dapB (4-hydroxy-tetrahydrodipicolinate reductase) in Pseudomonas aeruginosa

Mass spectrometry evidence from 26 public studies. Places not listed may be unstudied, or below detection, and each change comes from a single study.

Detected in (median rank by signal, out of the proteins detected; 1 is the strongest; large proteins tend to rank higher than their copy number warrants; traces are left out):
  cultured cells (Pseudomonas aeruginosa with Pseudomonas phage WCHPA-P1) — no. 150 of 3400 (1 study)
  cultured cells (Pseudomonas aeruginosa with Pseudomonas phage phiKZ) — no. 250 of 3000 (2 studies, 160 to 340)
  cultured cells — no. 320 of 2700 (19 studies, middle half 250 to 390)
  intracellular in epithelial cells (Pseudomonas aeruginosa with Homo sapiens) — no. 460 of 4200 (1 study)
  pellicle biofilm — no. 650 of 1800 (1 study)

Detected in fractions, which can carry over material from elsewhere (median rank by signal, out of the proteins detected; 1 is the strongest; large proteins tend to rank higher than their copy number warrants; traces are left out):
  cultured cells, culture medium — no. 180 of 590 (1 study)
  cultured cells, soluble fraction — no. 370 of 2200 (1 study)
  cultured cells, cell surface — no. 270 of 930 (1 study)
  cultured cells, membranes — no. 580 of 3600 (1 study)

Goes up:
  tobramycin (2 h) vs untreated 2 h control, in Pseudomonas aeruginosa clinical isolate LESlike1 grown in cation-adjusted Mueller-Hinton broth: 1.6x (n=4)
  oxaborole-resistant mutant 10 vs wild type, in Pseudomonas aeruginosa cultured in LB medium to early stationary phase: 1.6x (n=4)
  nutrient-replete growth vs 48 h nitrogen starvation, in Pseudomonas aeruginosa UCBPP-PA14 cells in MOPS minimal medium: 2.4x (n=4)
  3 h vs 1 h of growth, in Pseudomonas aeruginosa PA14 liquid cultures: 1.6x (n=4)

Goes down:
  carbenicillin (4 h) vs untreated 4 h control, in Pseudomonas aeruginosa clinical isolate LESB58 grown in cation-adjusted Mueller-Hinton broth: 1.6x (n=4)
  6 h vs 1 h of growth, in Pseudomonas aeruginosa PA14 liquid cultures: 1.6x (n=4)
  10 h vs 1 h of growth, in Pseudomonas aeruginosa PA14 liquid cultures: 2x (n=4)